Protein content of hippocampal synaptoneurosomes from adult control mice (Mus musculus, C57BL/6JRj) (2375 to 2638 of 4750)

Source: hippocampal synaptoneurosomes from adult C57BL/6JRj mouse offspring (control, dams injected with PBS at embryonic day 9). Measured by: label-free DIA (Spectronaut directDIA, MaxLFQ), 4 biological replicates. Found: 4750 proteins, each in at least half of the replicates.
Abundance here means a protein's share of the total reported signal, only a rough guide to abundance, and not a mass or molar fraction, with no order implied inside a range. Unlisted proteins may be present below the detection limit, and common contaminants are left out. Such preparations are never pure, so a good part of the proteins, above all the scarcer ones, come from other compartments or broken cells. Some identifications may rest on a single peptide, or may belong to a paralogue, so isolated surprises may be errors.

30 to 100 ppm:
gene	accession	name	usual location
Abca2	P41234	ATP-binding cassette sub-family A member 2	endosome membrane and lysosome
Abhd17b	Q7M759	Alpha/beta hydrolase domain-containing protein 17B	cell membrane and recycling endosome membrane
Abhd6	Q8R2Y0	Monoacylglycerol lipase ABHD6	late endosome membrane and lysosome
Acacb	E9Q4Z2	Acetyl-CoA carboxylase 2	mitochondrion
Acadsb	Q9DBL1	Short/branched chain specific acyl-CoA dehydrogenase, mitochondrial	mitochondrion
Acap2	Q6ZQK5	Arf-GAP with coiled-coil, ANK repeat and PH domain-containing protein 2	endosome membrane and cell membrane
Acbd3	Q8BMP6	Golgi resident protein GCP60	Golgi and mitochondrion
Acp2	P24638	Lysosomal acid phosphatase	lysosome
Acsf2	Q8VCW8	Medium-chain acyl-CoA ligase ACSF2, mitochondrial	mitochondrion
Acsl4	Q9QUJ7	Long-chain-fatty-acid--CoA ligase 4	mitochondrion and peroxisome
Acyp1	P56376	Acylphosphatase-1	
Agfg1	Q8K2K6	Arf-GAP domain and FG repeat-containing protein 1	nucleus and cytoplasmic vesicle
Aimp2	Q8R010	Aminoacyl tRNA synthase complex-interacting multifunctional protein 2	cytoplasm and cytosol
Alg11	Q3TZM9	GDP-Man:Man(3)GlcNAc(2)-PP-Dol alpha-1,2-mannosyltransferase	endoplasmic reticulum
Alpg	P24823	Alkaline phosphatase, germ cell type	cell membrane
Ankh	Q9JHZ2	Mineralization regulator ANKH	cell membrane
Anxa3	O35639	Annexin A3	
App	P12023	Amyloid-beta precursor protein	cell membrane and membrane
Araf	P04627	Serine/threonine-protein kinase A-Raf	
Arf5	P84084	ADP-ribosylation factor 5	Golgi and cytoplasm
Arfgef2	A2A5R2	Brefeldin A-inhibited guanine nucleotide-exchange protein 2	cytoplasm and membrane
Arl5c/Arl5a/Arl5b	Q6P068	ADP-ribosylation factor-like protein 5C	
Armc8	Q9DBR3	Armadillo repeat-containing protein 8	nucleus and cytoplasm
Arvcf	P98203	Splicing regulator ARVCF	cell junction and adherens junction
Atg9a	Q68FE2	Autophagy-related protein 9A	preautophagosomal structure membrane and cytoplasmic vesicle
Atrn	Q9WU60	Attractin	cell membrane
Bcas3	Q8CCN5	BCAS3 microtubule associated cell migration factor	nucleus and cytoplasm
Bcr	Q6PAJ1	Breakpoint cluster region protein	postsynaptic density and cell projection
Bloc1s2	Q9CWG9	Biogenesis of lysosome-related organelles complex 1 subunit 2	cytoplasm and cytoskeleton
Bscl2	Q9Z2E9	Seipin	endoplasmic reticulum and lipid droplet
Cacna1c	Q01815	Voltage-dependent L-type calcium channel subunit alpha-1C	cell membrane and sarcolemma
Cacng4	Q9JJV4	Voltage-dependent calcium channel gamma-4 subunit	cell membrane
Camlg	P49070	Guided entry of tail-anchored proteins factor CAMLG	endoplasmic reticulum
Cdc42ep4	Q9JM96	Cdc42 effector protein 4	endomembrane system and cytoplasm
Cdh10	P70408	Cadherin-10	cell membrane
Cdv3	Q4VAA2	Protein CDV3	cytoplasm
Celf1	P28659	CUGBP Elav-like family member 1	nucleus and cytoplasm
Celsr2	Q9R0M0	Cadherin EGF LAG seven-pass G-type receptor 2	cell membrane
Cldn10	Q9Z0S6	Claudin-10	cell junction and tight junction
Cldn12	Q9ET43	Claudin-12	cell junction and tight junction
Clip1	Q922J3	CAP-Gly domain-containing linker protein 1	cytoplasm and cytoskeleton
Clns1a	Q61189	Methylosome subunit pICln	cytoplasm and cytosol
Cnr1	P47746	Cannabinoid receptor 1	cell membrane and mitochondrion
Cntn3	Q07409	Contactin-3	cell membrane
Cntnap4	Q99P47	Contactin-associated protein-like 4	presynaptic cell membrane
Copb1	Q9JIF7	Coatomer subunit beta	cytoplasm and Golgi
Cops6	O88545	COP9 signalosome complex subunit 6	cytoplasm and nucleus
Copz1	P61924	Coatomer subunit zeta-1	cytoplasm and Golgi
Coro2a	Q8C0P5	Coronin-2A	
Cpeb3	Q7TN99	Cytoplasmic polyadenylation element-binding protein 3	cytoplasm and nucleus
Crkl	P47941	Crk-like protein	
Csnk1g1	Q8BTH8	Casein kinase I isoform gamma-1	cytoplasm
Cul2	Q9D4H8	Cullin-2	nucleus
Cyp4x1	Q6A152	Cytochrome P450 4X1	endoplasmic reticulum and microsome membrane
Cyp51a1	Q8K0C4	Lanosterol 14-alpha demethylase	endoplasmic reticulum and microsome membrane
Cyth2	P63034	Cytohesin-2	cell membrane and cytoplasm
Dag1	Q62165	Dystroglycan 1	secreted and extracellular space
Dgkg	Q91WG7	Diacylglycerol kinase gamma	membrane and cytoplasm
Dgkh	D3YXJ0	Diacylglycerol kinase eta	cytoplasm and cell membrane
Dguok	Q9QX60	Deoxyguanosine kinase, mitochondrial	mitochondrion and cytoplasm
Dip2a	Q8BWT5	Disco-interacting protein 2 homolog A	cell membrane and mitochondrion
Dnajc19	Q9CQV7	Mitochondrial import inner membrane translocase subunit TIM14	mitochondrion
Dock10	Q8BZN6	Dedicator of cytokinesis protein 10	nucleus and cytoplasm
Dpm1	O70152	Dolichol-phosphate mannosyltransferase subunit 1	endoplasmic reticulum
Edf1	Q9JMG1	Endothelial differentiation-related factor 1	cytoplasm and nucleus
Eea1	Q8BL66	Early endosome antigen 1	cytoplasm and early endosome membrane
Efnb2	P52800	Ephrin-B2	cell membrane and cell junction
Eif2s3x	Q9Z0N1	Eukaryotic translation initiation factor 2 subunit 3, X-linked	cytoplasm and cytosol
Eif5	P59325	Eukaryotic translation initiation factor 5	cytoplasm
Elapor2	Q3UZV7	Endosome/lysosome-associated apoptosis and autophagy regulator family member 2	cell membrane
Elp3	Q9CZX0	Elongator complex protein 3	cytoplasm and nucleus
Epha5	Q60629	Ephrin type-A receptor 5	cell membrane and cell projection
Ephb2	P54763	Ephrin type-B receptor 2	cell membrane and cell projection
Ermp1	Q3UVK0	Endoplasmic reticulum metallopeptidase 1	endoplasmic reticulum
Ero1a	Q8R180	ERO1-like protein alpha	endoplasmic reticulum and Golgi
Etf1	Q8BWY3	Eukaryotic peptide chain release factor subunit 1	cytoplasm
Ethe1	Q9DCM0	Persulfide dioxygenase ETHE1, mitochondrial	cytoplasm and nucleus
F3	P20352	Tissue factor	membrane
Fam107a	Q78TU8	Actin-associated protein FAM107A	nucleus and cytoplasm
Fam210a	Q8BGY7	Protein FAM210A	membrane and mitochondrion
Fam3c	Q91VU0	Protein FAM3C	secreted and cytoplasmic vesicle
Fbxl20	Q9CZV8	F-box/LRR-repeat protein 20	cytoplasm
Fermt2	Q8CIB5	Fermitin family homolog 2	cytoplasm and cell cortex
Fgf12	P61329	Fibroblast growth factor 12	nucleus
Fgfr3	Q61851	Fibroblast growth factor receptor 3	cell membrane and cytoplasmic vesicle
Fhl2	O70433	Four and a half LIM domains protein 2	cytoplasm and nucleus
Fkbp1a	P26883	Peptidyl-prolyl cis-trans isomerase FKBP1A	cytoplasm and cytosol
Fsd1	Q7TPM6	Fibronectin type III and SPRY domain-containing protein 1	cytoplasm and cytoskeleton
Fus	P56959	RNA-binding protein FUS	nucleus
Fxn	O35943	Frataxin, mitochondrial	mitochondrion and cytoplasm
G3bp1	P97855	Ras GTPase-activating protein-binding protein 1	cytoplasm and cytosol
Gabra4	Q9D6F4	Gamma-aminobutyric acid receptor subunit alpha-4	cell membrane and postsynaptic cell membrane
Gabrd	P22933	Gamma-aminobutyric acid receptor subunit delta	cell membrane
Gak	Q99KY4	Cyclin-G-associated kinase	cytoplasm and perinuclear region
Gas7	Q60780	Growth arrest-specific protein 7	cytoplasm
Gba2	Q69ZF3	Non-lysosomal glucosylceramidase	endoplasmic reticulum and Golgi
Get1	Q8K0D7	Guided entry of tail-anchored proteins factor 1	endoplasmic reticulum
Gmpr	Q9DCZ1	GMP reductase 1	
Gnai3	Q9DC51	Guanine nucleotide-binding protein G(i) subunit alpha-3	cytoplasm and cell membrane
Golph3	Q9CRA5	Golgi phosphoprotein 3	Golgi and mitochondrion
Gprin3	Q8BWS5	G protein-regulated inducer of neurite outgrowth 3	
Gpsm1	Q6IR34	G-protein-signaling modulator 1	cytoplasm and cytosol
Grn	P28798	Progranulin	secreted and lysosome
Gsr	P47791	Glutathione reductase, mitochondrial	mitochondrion and cytoplasm
Gtpbp1	O08582	GTP-binding protein 1	cytoplasm
Hcn2	O88703	Potassium/sodium hyperpolarization-activated cyclic nucleotide-gated channel 2	cell membrane
Heph	Q9Z0Z4	Hephaestin	basolateral cell membrane
Hspa1l	P16627	Heat shock 70 kDa protein 1-like	
Hspb3	Q9QZ57	Heat shock protein beta-3	cytoplasm and nucleus
Igf1r	Q60751	Insulin-like growth factor 1 receptor	cell membrane
Il1rapl1	P59823	Interleukin-1 receptor accessory protein-like 1	cell membrane and cytoplasm
Ilvbl	Q8BU33	2-hydroxyacyl-CoA lyase 2	endoplasmic reticulum
Ipo7	Q9EPL8	Importin-7	cytoplasm and nucleus
Iqgap2	Q3UQ44	Ras GTPase-activating-like protein IQGAP2	
Itgb2	P11835	Integrin beta-2	cell membrane and membrane raft
Kcnd3	Q9Z0V1	A-type voltage-gated potassium channel KCND3	cell membrane and sarcolemma
Kcnj11	Q61743	ATP-sensitive inward rectifier potassium channel 11	membrane
Kcnj4	P52189	Inward rectifier potassium channel 4	cell membrane and postsynaptic cell membrane
Kdsr	Q6GV12	3-ketodihydrosphingosine reductase	endoplasmic reticulum
Kif16b	B1AVY7	Kinesin-like protein KIF16B	cytoplasm and cytoskeleton
Lamtor5	Q9D1L9	Ragulator complex protein LAMTOR5	lysosome and cytoplasm
Lars1	Q8BMJ2	Leucine--tRNA ligase, cytoplasmic	cytoplasm
Lrpap1	P55302	Alpha-2-macroglobulin receptor-associated protein	rough endoplasmic reticulum lumen and endoplasmic reticulum
Lyrm4	Q8K215	LYR motif-containing protein 4	mitochondrion and nucleus
Macrod1	Q922B1	ADP-ribose glycohydrolase MACROD1	nucleus
Maged1	Q9QYH6	Melanoma-associated antigen D1	nucleus and cytoplasm
Map2k2	Q63932	Dual specificity mitogen-activated protein kinase kinase 2	cytoplasm and membrane
Map2k6	P70236	Dual specificity mitogen-activated protein kinase kinase 6	nucleus and cytoplasm
Mark1	Q8VHJ5	Serine/threonine-protein kinase MARK1	cell membrane and cytoplasm
Mars1	Q68FL6	Methionine--tRNA ligase, cytoplasmic	cytoplasm and cytosol
Mat2b	Q99LB6	Methionine adenosyltransferase 2 subunit beta	
Me1	P06801	NADP-dependent malic enzyme	cytoplasm
Mecp2	Q9Z2D6	Methyl-CpG-binding protein 2	nucleus
Mia2	Q91ZV0	Melanoma inhibitory activity protein 2	endoplasmic reticulum
Mrpl11	Q9CQF0	Large ribosomal subunit protein uL11m	mitochondrion
Mrpl27	Q99N92	Large ribosomal subunit protein bL27m	mitochondrion
Mrpl4	Q9DCU6	Large ribosomal subunit protein uL4m	mitochondrion
Mrpl44	Q9CY73	Large ribosomal subunit protein mL44	mitochondrion
Mrpl48	Q8JZS9	Large ribosomal subunit protein mL48	mitochondrion
Mrpl50	Q8VDT9	Large ribosomal subunit protein mL50	mitochondrion
Mrps11	Q9DCA2	Small ribosomal subunit protein uS11m	mitochondrion
Mrps15	Q9DC71	Small ribosomal subunit protein uS15m	mitochondrion
Mrps34	Q9JIK9	Small ribosomal subunit protein mS34	mitochondrion
Msrb2	Q78J03	Methionine-R-sulfoxide reductase B2, mitochondrial	mitochondrion
Mt3	P28184	Metallothionein-3	
Mtnd5	P03921	NADH-ubiquinone oxidoreductase chain 5	mitochondrion
Nadk2	Q8C5H8	NAD kinase 2, mitochondrial	mitochondrion
Nap1l1	P28656	Nucleosome assembly protein 1-like 1	nucleus and cytoplasm
Nhsl2	B1AXH1	NHS-like protein 2	
Nipa1	Q8BHK1	Magnesium transporter NIPA1	cell membrane and early endosome
Nipal3	Q8BGN5	NIPA-like protein 3	membrane
Nkiras1	Q8CEC5	NF-kappa-B inhibitor-interacting Ras-like protein 1	cytoplasm
Nlrx1	Q3TL44	NLR family member X1	mitochondrion
Nsmf	Q99NF2	NMDA receptor synaptonuclear signaling and neuronal migration factor	nucleus and cytoplasm
Ntsr2	P70310	Neurotensin receptor type 2	cell membrane
Nudcd3	Q8R1N4	NudC domain-containing protein 3	
Nudt2	P56380	Bis(5'-nucleosyl)-tetraphosphatase [asymmetrical]	
Ostc	Q78XF5	Oligosaccharyltransferase complex subunit OSTC	endoplasmic reticulum and membrane
Pam	P97467	Peptidyl-glycine alpha-amidating monooxygenase	cytoplasmic vesicle and secretory vesicle membrane
Pcp4l1	Q6W8Q3	Purkinje cell protein 4-like protein 1	
Pcsk2	P21661	Neuroendocrine convertase 2	cytoplasmic vesicle and secretory vesicle
Pdap1	Q3UHX2	28 kDa heat- and acid-stable phosphoprotein	
Pdzd8	B9EJ80	PDZ domain-containing protein 8	endoplasmic reticulum
Pet117	P0DJF2	Protein PET117 homolog, mitochondrial	mitochondrion
Phkb	Q7TSH2	Phosphorylase b kinase regulatory subunit beta	cell membrane
Pik3c3	Q6PF93	Phosphatidylinositol 3-kinase catalytic subunit type 3	midbody and late endosome
Pin1	Q9QUR7	Peptidyl-prolyl cis-trans isomerase NIMA-interacting 1	nucleus and cytoplasm
Pkp2	Q9CQ73	Plakophilin-2	nucleus and cell junction
Ppa2	Q91VM9	Inorganic pyrophosphatase 2, mitochondrial	mitochondrion
Ppil1	Q9D0W5	Peptidyl-prolyl cis-trans isomerase-like 1	nucleus
Ppp1r16a	Q923M0	Protein phosphatase 1 regulatory subunit 16A	cell membrane
Pptc7	Q6NVE9	Protein phosphatase PTC7 homolog	mitochondrion
Prdx4	O08807	Peroxiredoxin-4	cytoplasm and endoplasmic reticulum
Prepl	Q8C167	Prolyl endopeptidase-like	cytoplasm and cytosol
Prkaa2	Q8BRK8	5'-AMP-activated protein kinase catalytic subunit alpha-2	cytoplasm and nucleus
Prmt5	Q8CIG8	Protein arginine N-methyltransferase 5	cytoplasm and nucleus
Psmc6	P62334	26S proteasome regulatory subunit 10B	cytoplasm and nucleus
Psmd8	Q9CX56	26S proteasome non-ATPase regulatory subunit 8	
Psmd9	Q9CR00	26S proteasome non-ATPase regulatory subunit 9	
Ptcd3	Q14C51	Small ribosomal subunit protein mS39	mitochondrion
Ptk7	Q8BKG3	Inactive tyrosine-protein kinase 7	membrane and cell junction
Pttg1ip	Q8R143	Pituitary tumor-transforming gene 1 protein-interacting protein	cell membrane and cytoplasm
Pum1	Q80U78	Pumilio homolog 1	cytoplasm and p-body
Rab30	Q923S9	Ras-related protein Rab-30	membrane and Golgi
Rab33a	P97950	Ras-related protein Rab-33A	cell membrane
Rab34	Q64008	Ras-related protein Rab-34	cytoplasm and Golgi
Rab5b	P61021	Ras-related protein Rab-5B	cell membrane and early endosome membrane
Rab8b	P61028	Ras-related protein Rab-8B	cell membrane and cytoplasmic vesicle
Rabgap1	A2AWA9	Rab GTPase-activating protein 1	cytoplasm and cytosol
Rabgef1	Q9JM13	Rab5 GDP/GTP exchange factor	cytoplasm and early endosome
Rangap1	P46061	Ran GTPase-activating protein 1	cytoplasm and nucleus
Rap1b	Q99JI6	Ras-related protein Rap-1b	cell membrane and cytoplasm
Rap1gap2	Q5SVL6	Rap1 GTPase-activating protein 2	cytoplasm
Rbmxl1	Q91VM5	RNA binding motif protein, X-linked-like-1	nucleus
Rdh11	Q9QYF1	Retinol dehydrogenase 11	endoplasmic reticulum
Reps2	Q80XA6	RalBP1-associated Eps domain-containing protein 2	cytoplasm
Rgs14	P97492	Regulator of G-protein signaling 14	nucleus and pml body
Rgs20	Q9QZB1	Regulator of G-protein signaling 20	membrane and nucleus
Rnf141	Q99MB7	RING finger protein 141	membrane
Rpl37a	P61514	Large ribosomal subunit protein eL43	cytoplasm
Rpl39	P62892	Large ribosomal subunit protein eL39	cytoplasm
Rps15	P62843	Small ribosomal subunit protein uS19	cytoplasm
Rragd	Q7TT45	Ras-related GTP-binding protein D	cytoplasm and nucleus
Ruvbl1	P60122	RuvB-like 1	nucleus and nucleoplasm
S100a13	P97352	Protein S100-A13	cytoplasm and secreted
S100a6	P14069	Protein S100-A6	nucleus and cytoplasm
Scfd1	Q8BRF7	Sec1 family domain-containing protein 1	cytoplasm and endoplasmic reticulum
Scn3b	Q8BHK2	Sodium channel regulatory subunit beta-3	cell membrane
Sec62	Q8BU14	Translocation protein SEC62	endoplasmic reticulum
Sec63	Q8VHE0	Translocation protein SEC63 homolog	endoplasmic reticulum
Serpini1	O35684	Neuroserpin	secreted and cytoplasmic vesicle
Sez6l	Q6P1D5	Seizure 6-like protein	cell membrane and endoplasmic reticulum
Sh3gl3	Q62421	Endophilin-A3	cytoplasm and early endosome membrane
Sh3glb1	Q9JK48	Endophilin-B1	cytoplasm and Golgi
Sh3kbp1	Q8R550	SH3 domain-containing kinase-binding protein 1	cytoplasm and cytoskeleton
Shisa4	Q8CA71	Protein shisa-4	membrane
Skp2	Q9Z0Z3	S-phase kinase-associated protein 2	cytoplasm and nucleus
Slc24a4	Q8CGQ8	Sodium/potassium/calcium exchanger 4	cell membrane and cytoplasm
Slc25a16	Q8C0K5	Solute carrier family 25 member 16	mitochondrion
Slc25a29	Q8BL03	Mitochondrial basic amino acids transporter	mitochondrion
Slc29a1	Q9JIM1	Equilibrative nucleoside transporter 1	basolateral cell membrane and apical cell membrane
Slc33a1	Q99J27	Acetyl-coenzyme A transporter 1	endoplasmic reticulum
Slc39a10	Q6P5F6	Zinc transporter ZIP10	cell membrane and apical cell membrane
Slc6a2	O55192	Sodium-dependent noradrenaline transporter	cell membrane and cell projection
Slitrk5	Q810B7	SLIT and NTRK-like protein 5	membrane
Slk	O54988	STE20-like serine/threonine-protein kinase	cytoplasm
Snx5	Q9D8U8	Sorting nexin-5	endosome and early endosome
Spns1	Q8R0G7	Protein spinster homolog 1	lysosome
Spr	Q64105	Sepiapterin reductase	cytoplasm
Srm	Q64674	Spermidine synthase	
Srr	Q9QZX7	Serine racemase	
Strip1	Q8C079	Striatin-interacting protein 1	cytoplasm
Stx18	Q8VDS8	Syntaxin-18	endoplasmic reticulum and Golgi
Syt11	Q9R0N3	Synaptotagmin-11	cytoplasmic vesicle membrane and perikaryon
Tbl2	Q9R099	Transducin beta-like protein 2	
Tedc1	Q3UK37	Tubulin epsilon and delta complex protein 1	cell projection and cilium
Thop1	Q8C1A5	Thimet oligopeptidase	cytoplasm
Timm17b	Q9Z0V7	Mitochondrial import inner membrane translocase subunit Tim17-B	mitochondrion
Tk2	Q9R088	Thymidine kinase 2, mitochondrial	mitochondrion
Tmcc1	Q69ZZ6	Transmembrane and coiled-coil domains protein 1	endoplasmic reticulum
Tmem141	A2AJB2	Transmembrane protein 141	membrane
Tmem163	Q8C996	Transmembrane protein 163	cytoplasmic vesicle and secretory vesicle
Tmem177	Q8BPE4	Transmembrane protein 177	mitochondrion
Tmpo	Q61029	Lamina-associated polypeptide 2, isoforms beta/delta/epsilon/gamma	nucleus and chromosome
Tmx1	Q8VBT0	Thioredoxin-related transmembrane protein 1	endoplasmic reticulum and mitochondrion
Tnik	P83510	Traf2 and NCK-interacting protein kinase	nucleus and cytoplasm
Tns1/Tns3/Tns2	E9Q0S6	Tensin-1	cell surface and cell junction
Tpbg	Q9Z0L0	Trophoblast glycoprotein	cell membrane
Trappc1	Q5NCF2	Trafficking protein particle complex subunit 1	Golgi and endoplasmic reticulum
Trappc9	Q3U0M1	Trafficking protein particle complex subunit 9	Golgi and endoplasmic reticulum
Tsc1	Q9EP53	Hamartin	lysosome and cytoplasm
Tspan6	O70401	Tetraspanin-6	membrane
Ttc1	Q91Z38	Tetratricopeptide repeat protein 1	
Tusc2	Q9WVF8	Tumor suppressor candidate 2	
Tusc3	Q8BTV1	Dolichyl-diphosphooligosaccharide--protein glycosyltransferase subunit TUSC3	endoplasmic reticulum
Txndc5	Q91W90	Thioredoxin domain-containing protein 5	endoplasmic reticulum
Txnrd2	Q9JLT4	Thioredoxin reductase 2, mitochondrial	mitochondrion
Ube3a	O08759	Ubiquitin-protein ligase E3A	cytoplasm and nucleus
Uchl5	Q9WUP7	Ubiquitin carboxyl-terminal hydrolase isozyme L5	cytoplasm and nucleus
Usp30	Q3UN04	Ubiquitin carboxyl-terminal hydrolase 30	mitochondrion
Xpnpep1	Q6P1B1	Xaa-Pro aminopeptidase 1	cytoplasm and cytosol
Xpnpep3	B7ZMP1	Xaa-Pro aminopeptidase 3	mitochondrion and cytoplasm
Yipf3	Q3UDR8	Protein YIPF3	cell membrane and Golgi
Zfyve1	Q810J8	Zinc finger FYVE domain-containing protein 1	Golgi and endoplasmic reticulum